== btf3 (Nascent polypeptide-associated complex subunit beta) in Schizosaccharomyces pombe ==

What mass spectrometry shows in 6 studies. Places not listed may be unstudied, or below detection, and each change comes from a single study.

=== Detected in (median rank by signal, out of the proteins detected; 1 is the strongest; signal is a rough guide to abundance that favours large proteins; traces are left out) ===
• cultured cells | rank 260 of 1800 (4 studies, 120 to 400)

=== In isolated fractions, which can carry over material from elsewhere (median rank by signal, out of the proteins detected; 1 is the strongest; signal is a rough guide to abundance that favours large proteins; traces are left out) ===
• cultured cells, culture medium | rank 29 of 2800 (1 study)

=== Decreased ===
• thiamine (6 h, slp1 repression) vs 0 h, in fission yeast p41-nmt1:slp1 cells grown in EMM: 1.5× (n=4)
• phosphate-free medium for 8 h vs before starvation, in Schizosaccharomyces pombe whole-cell lysates: 1.7×
• phosphate-free medium for 12 h vs before starvation, in Schizosaccharomyces pombe whole-cell lysates: 2×
• phosphate-free medium for 24 h vs before starvation, in Schizosaccharomyces pombe whole-cell lysates: 2.6×
• phosphate starvation for 12 h vs phosphate-replete medium, in culture medium of Schizosaccharomyces pombe cells grown in defined synthetic medium for 12 h: 2.1× (n=3)